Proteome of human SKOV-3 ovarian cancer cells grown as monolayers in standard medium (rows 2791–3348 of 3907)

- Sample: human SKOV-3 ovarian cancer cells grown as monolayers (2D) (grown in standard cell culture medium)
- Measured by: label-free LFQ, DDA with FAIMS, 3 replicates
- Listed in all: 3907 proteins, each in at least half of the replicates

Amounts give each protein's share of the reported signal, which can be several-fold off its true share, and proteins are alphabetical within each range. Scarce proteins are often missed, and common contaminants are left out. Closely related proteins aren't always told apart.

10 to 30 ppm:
gene,accession
AAAS,Q9NRG9
AATF,Q9NY61
ABCC1,P33527
ABCF2,Q9UG63
ABHD12,Q8N2K0
ACADSB,P45954
ACAP2,Q15057
ACP2,P11117
ADAM17,P78536
ADISSP,Q9GZN8
AFAP1L2,Q8N4X5
AFF4,Q9UHB7
AFG2B,Q9BVQ7
AKAP1,Q92667
ALDH2,P05091
ALDH3A2,P51648
ALDH5A1,P51649
ALDH6A1,Q02252
AMPD2,Q01433
ANKRD54,Q6NXT1
ANKS1A,Q92625
ANKZF1,Q9H8Y5
AP2A2,O94973
AP3M1,Q9Y2T2
ARAP3,Q8WWN8
ARF1/ARF3,P84077
ARHGAP5,Q13017
ARL2,P36404
ARMC6,Q6NXE6
ARMT1,Q9H993
ATF7,P17544
ATG9A,Q7Z3C6
ATP13A1,Q9HD20
ATP5MJ,P56378
ATP6V1C1,P21283
ATP6V1F,Q16864
ATXN3,P54252
AURKA,O14965
AURKB,Q96GD4
AVEN,Q9NQS1
BAZ1A,Q9NRL2
BCAP29,Q9UHQ4
BCAR1,P56945
BCKDK,O14874
BCL10,O95999
BCL7C,Q8WUZ0
BIRC5,O15392
BLOC1S1,P78537
BLOC1S4,Q9NUP1
BLOC1S5,Q8TDH9
BOLA1,Q9Y3E2
BRCA1,P38398
BRD3,Q15059
BRIX1,Q8TDN6
BUD13,Q9BRD0
C3,P01024
CA13,Q8N1Q1
CACTIN,Q8WUQ7
CAMSAP2,Q08AD1
CAMSAP3,Q9P1Y5
CARS2,Q9HA77
CASK,O14936
CASP6,P55212
CCNK,O75909
CCPG1,Q9ULG6
CCS,O14618
CD46,P15529
CD58,P19256
CDC27,P30260
CDCA2,Q69YH5
CDK4,P11802
CDKAL1,Q5VV42
CDR2L,Q86X02
CENPC,Q03188
CENPF,P49454
CEP131,Q9UPN4
CEP85,Q6P2H3
CHRAC1,Q9NRG0
CISD2,Q8N5K1
CIZ1,Q9ULV3
CLGN,O14967
CLIP2,Q9UDT6
CLMP,Q9H6B4
CLPB,Q9H078
CLSPN,Q9HAW4
CMC1,Q7Z7K0
CMTR1,Q8N1G2
COA7,Q96BR5
COG5,Q9UP83
COIL,P38432
COL5A1,P20908
COQ6,Q9Y2Z9
COX17,Q14061
CPSF1,Q10570
CPSF3,Q9UKF6
CPSF4,O95639
CPT1A,P50416
CRELD1,Q96HD1
CRIM1,Q9NZV1
CRIPT,Q9P021
CRTC3,Q6UUV7
CRYBG3,Q68DQ2
CSTF3,Q12996
CTDSPL2,Q05D32
CUL1,Q13616
CWC22,Q9HCG8
CXorf38,Q8TB03
DAP3,P51398
DAPK3,O43293
DCAF1,Q9Y4B6
DCAF8,Q5TAQ9
DCTN6,O00399
DDAH1,O94760
DDX20,Q9UHI6
DDX41,Q9UJV9
DDX47,Q9H0S4
DHODH,Q02127
DHX30,Q7L2E3
DHX37,Q8IY37
DIAPH2,O60879
DICER1,Q9UPY3
DIMT1,Q9UNQ2
DLG3,Q92796
DLG5,Q8TDM6
DR1,Q01658
DTNBP1,Q96EV8
DUSP11,O75319
DUSP12,Q9UNI6
DVL3,Q92997
EHMT2,Q96KQ7
EIF2B1,Q14232
EIF2B2,P49770
EIF2B3,Q9NR50
EIF2D,P41214
EIF4E2,O60573
EMC3,Q9P0I2
EML1,O00423
EML3,Q32P44
EPS8,Q12929
ERCC6L,Q2NKX8
EXD2,Q9NVH0
EXOC6B,Q9Y2D4
EXOC8,Q8IYI6
EXOSC1,Q9Y3B2
EYA3,Q99504
F3,P13726
FAM169A,Q9Y6X4
FAM177A1,Q8N128
FCHO2,Q0JRZ9
FEZ2,Q9UHY8
FMNL2,Q96PY5
FOLR1,P15328
FSTL3,O95633
FXR2,P51116
FYTTD1,Q96QD9
GATC,O43716
GFM1,Q96RP9
GINS2,Q9Y248
GIPC1,O14908
GIT2,Q14161
GLIPR2,Q9H4G4
GMDS,O60547
GMNN,O75496
GMPR2,Q9P2T1
GNAI2,P04899
GNL3L,Q9NVN8
GPATCH11,Q8N954
GPATCH4,Q5T3I0
GPATCH8,Q9UKJ3
GPC1,P35052
GPD2,P43304
GPRC5C,Q9NQ84
GRB7,Q14451
GTF2E1,P29083
GTF3C1,Q12789
GTF3C3,Q9Y5Q9
GTF3C4,Q9UKN8
GYS1,P13807
H1-0,P07305
HABP4,Q5JVS0
HAUS1,Q96CS2
HDAC4,P56524
HDAC7,Q8WUI4
HDGFL3,Q9Y3E1
HDHD5,Q9BXW7
HGD,Q93099
HIRIP3,Q9BW71
HLA-E,P13747
HLTF,Q14527
HMGA2,P52926
HNF1B/HNF1A,P35680
HOOK1,Q9UJC3
HOOK2,Q96ED9
HSPBP1,Q9NZL4
HTT,P42858
IAH1,Q2TAA2
IDH3G,P51553
IFIT3,O14879
IKBKB,O14920
ILRUN,Q9H6K1
INTS13,Q9NVM9
INTS14,Q96SY0
IRF2BP1,Q8IU81
ISY1,Q9ULR0
ITGB5,P18084
ITPRID2,P28290
IVD,P26440
IVNS1ABP,Q9Y6Y0
JMJD6,Q6NYC1
JMY,Q8N9B5
KCTD5,Q9NXV2
KDM2A,Q9Y2K7
KHDC4,Q7Z7F0
KIAA2013,Q8IYS2
KIF11,P52732
KIF18B,Q86Y91
KIF21A,Q7Z4S6
KIF23,Q02241
KLF5,Q13887
KNL1,Q8NG31
KNOP1,Q1ED39
KTI12,Q96EK9
KYNU,Q16719
LACTB2,Q53H82
LANCL1,O43813
LCMT1,Q9UIC8
LDLR,P01130
LEO1,Q8WVC0
LHPP,Q9H008
LIMD1,Q9UGP4
LLGL1,Q15334
LNPEP,Q9UIQ6
LOXL2,Q9Y4K0
LRCH3,Q96II8
LSR,Q86X29
LTV1,Q96GA3
LYSMD2,Q8IV50
MACO1,Q8N5G2
MACROD1,Q9BQ69
MAK16,Q9BXY0
MAP2,P11137
MAP3K7,O43318
MAP4K3,Q8IVH8
MAP4K5,Q9Y4K4
MAPK14,Q16539
MAPRE3,Q9UPY8
MAX,P61244
MBD1,Q9UIS9
MCAT,Q8IVS2
ME1,P48163
MED27,Q6P2C8
MED31,Q9Y3C7
MED9,Q9NWA0
METTL2B/METTL2A,Q6P1Q9
Mgu,P10746
MIER1,Q8N108
MLF2,Q15773
MLLT1,Q03111
MMTAG2,Q9BU76
MNAT1,P51948
MORC2,Q9Y6X9
MORF4L1,Q9UBU8
MORF4L2,Q15014
MPHOSPH6,Q99547
MRPL2,Q5T653
MRPL34,Q9BQ48
MRPL41,Q8IXM3
MRPL48,Q96GC5
MRPS5,P82675
MTA1,Q13330
MTAP,Q13126
MTMR2,Q13614
MTMR6,Q9Y217
MTPAP,Q9NVV4
MVB12A,Q96EY5
MVK,Q03426
MYADM,Q96S97
MYO9B,Q13459
NAE1,Q13564
NAV1,Q8NEY1
NAXD,Q8IW45
NCK2,O43639
NCSTN,Q92542
NDUFA9,Q16795
NEDD4,P46934
NFKBIB,Q15653
NFU1,Q9UMS0
NFYA,P23511
NGDN,Q8NEJ9
NHSL1,Q5SYE7
NIF3L1,Q9GZT8
NIPSNAP2,O75323
NIT1,Q86X76
NMT2,O60551
NOC3L,Q8WTT2
NOL8,Q76FK4
NOVA2/NOVA1,Q9UNW9
NRAS,P01111
NRF1,Q16656
NSA2,O95478
NSD3,Q9BZ95
NSMCE3,Q96MG7
NSRP1,Q9H0G5
NUP205,Q92621
NUP88,Q99567
OCRL,Q01968
OS9,Q13438
OSBPL10,Q9BXB5
OTULIN,Q96BN8
OXSR1,O95747
PALS1,Q8N3R9
PARD6B,Q9BYG5
PARVA,Q9NVD7
PBRM1,Q86U86
PBXIP1,Q96AQ6
PCID2,Q5JVF3
PCLAF,Q15004
PCYOX1,Q9UHG3
PDCD11,Q14690
PDIA5,Q14554
PDLIM2,Q96JY6
PDPK1/PDPK2P,O15530
PDZD11,Q5EBL8
PEX13,Q92968
PGRMC2,O15173
PHLDB2,Q86SQ0
PI4KB,Q9UBF8
PIK3C2A,O00443
PIK3R1,P27986
PITPNM1,O00562
PKD2,Q13563
PKN1,Q16512
PKP4,Q99569
PLAUR,Q03405
PLBD2,Q8NHP8
PLEKHF2,Q9H8W4
PLK1,P53350
PM20D2,Q8IYS1
PMM2,O15305
PNMA1,Q8ND90
POGLUT2,Q6UW63
POGZ,Q7Z3K3
POLB,P06746
POLD1,P28340
POLE4,Q9NR33
POLR2J/POLR2J3/POLR2J2,P52435
POMK,Q9H5K3
PPIL3,Q9H2H8
PPM1F,P49593
PPP1R21,Q6ZMI0
PPP1R9B,Q96SB3
PPP4C,P60510
PPTC7,Q8NI37
PRKACA/PRKACB,P17612
PRKCD,Q05655
PRMT3,O60678
PRPF38B,Q5VTL8
PRR12,Q9ULL5
PTBP3,O95758
PTDSS2,Q9BVG9
PTGES2,Q9H7Z7
PTPN23,Q9H3S7
PTPRG,P23470
PUS1,Q9Y606
PUS7,Q96PZ0
PWP1,Q13610
PWP2,Q15269
QRICH1,Q2TAL8
QSER1,Q2KHR3
RAB23,Q9ULC3
RAB35,Q15286
RABEPK,Q7Z6M1
RAMAC,Q9BTL3
RANBP10,Q6VN20
RASSF8,Q8NHQ8
RBBP5,Q15291
RBBP9,O75884
RBIS,Q8N0T1
RBM19,Q9Y4C8
RBM33,Q96EV2
RBM4B,Q9BQ04
RBM5,P52756
RBMS2,Q15434
RCN3,Q96D15
RFC3,P40938
RGS3,P49796
RILPL1,Q5EBL4
RIOX2,Q8IUF8
RIPOR1,Q6ZS17
RMND5A,Q9H871
RNASEH2C,Q8TDP1
RNF25,Q96BH1
RPAP1,Q9BWH6
RPL7L1,Q6DKI1
RPS19BP1,Q86WX3
RPS6KA4,O75676
RRP12,Q5JTH9
RSRC1,Q96IZ7
RUFY2,Q8WXA3
RWDD1,Q9H446
SAMD1,Q6SPF0
SAMD9,Q5K651
SARG,Q9BW04
SBNO1,A3KN83
SCAF1,Q9H7N4
SCAF8,Q9UPN6
SCYL1,Q96KG9
SCYL2,Q6P3W7
SDE2,Q6IQ49
SEC23B,Q15437
SEH1L,Q96EE3
SEL1L,Q9UBV2
SEPTIN10,Q9P0V9
SETD7,Q8WTS6
SGPL1,O95470
SH2D4A,Q9H788
SH3BP5L,Q7L8J4
SHMT1,P34896
SKIC2,Q15477
SLC20A1,Q8WUM9
SLC25A1,P53007
SLC25A13,Q9UJS0
SLC25A22,Q9H936
SLC26A2,P50443
SLC27A4,Q6P1M0
SLC39A7,Q92504
SLC44A1,Q8WWI5
SLC4A2,P04920
SLC4A7,Q9Y6M7
SLMAP,Q14BN4
SMAD1/SMAD5,Q15797
SMAP2,Q8WU79
SMARCAL1,Q9NZC9
SMARCB1,Q12824
SMARCD1,Q96GM5
SNTB2,Q13425
SNX15,Q9NRS6
SNX27,Q96L92
SP3,Q02447
SPAST,Q9UBP0
SPTBN2,O15020
SREK1,Q8WXA9
SRFBP1,Q8NEF9
SRPK2,P78362
SSH3,Q8TE77
STK4,Q13043
STX10,O60499
STX17,P56962
STXBP1,P61764
SUMF1,Q8NBK3
SUN2,Q9UH99
SUZ12,Q15022
SYF2,O95926
SYNE2,Q8WXH0
SYNJ2BP,P57105
TAB1,Q15750
TAB2,Q9NYJ8
TACC2,O95359
TAF10,Q12962
TAF9B,Q9HBM6
TASOR,Q9UK61
TBC1D10B,Q4KMP7
TBC1D13,Q9NVG8
TBC1D22A,Q8WUA7
TBC1D24,Q9ULP9
TBCC,Q15814
TBCD,Q9BTW9
TBL2,Q9Y4P3
TCF3,P15923
TCIRG1,Q13488
TDRD7,Q8NHU6
TEX264,Q9Y6I9
THBD,P07204
THOC1,Q96FV9
THOC3,Q96J01
THOC7,Q6I9Y2
THTPA,Q9BU02
TIMM10B,Q9Y5J6
TJAP1,Q5JTD0
TK1,P04183
TLE1/TLE4,Q04724
TMA16,Q96EY4
TMEM245,Q9H330
TMEM43,Q9BTV4
TMX2,Q9Y320
TNFAIP2,Q03169
TONSL,Q96HA7
TOP2B,Q02880
TOR1A,O14656
TOX4,O94842
TP53RK,Q96S44
TPBG,Q13641
TPRN,Q4KMQ1
TRAPPC2L,Q9UL33
TRIM2,Q9C040
TRIM26,Q12899
TRIM47,Q96LD4
TRMT6,Q9UJA5
TRNT1,Q96Q11
TSC2,P49815
TSPYL5,Q86VY4
TSR1,Q2NL82
TST,Q16762
TTK,P33981
TUFT1,Q9NNX1
TUT7,Q5VYS8
TXLNG,Q9NUQ3
UBA5,Q9GZZ9
UBE2E2,Q96LR5
UBE2V2,Q15819
UBE4A,Q14139
UBL4A,P11441
UBL7,Q96S82
UBR5,O95071
UBXN6,Q9BZV1
UNC119,Q13432
UPF3B,Q9BZI7
UQCRQ,O14949
URI1,O94763
USF1,P22415
USP3,Q9Y6I4
USP9X,Q93008
VEZF1,Q14119
VPS13C,Q709C8
VPS37B,Q9H9H4
VPS72,Q15906
VTI1B,Q9UEU0
WDR12,Q9GZL7
WDR3,Q9UNX4
WDR36,Q8NI36
WDR46,O15213
WDR70,Q9NW82
WIPF1,O43516
WRNIP1,Q96S55
XPO7,Q9UIA9
XRCC4,Q13426
YAF2,Q8IY57
YES1,P07947
YJU2,Q9BW85
YPEL5,P62699
YRDC,Q86U90
ZC3H7A,Q8IWR0
ZCCHC9,Q8N567
ZFAND1,Q8TCF1
ZFAND2B,Q8WV99
ZFAND5,O76080
ZFPL1,O95159
ZFYVE19,Q96K21
ZHX2,Q9Y6X8
ZMYM3,Q14202
ZMYND8,Q9ULU4
ZNF24,P17028
ZNF281,Q9Y2X9
ZNF318,Q5VUA4
ZNF512,Q96ME7
ZNF622,Q969S3
ZSCAN18,Q8TBC5
ZW10,O43264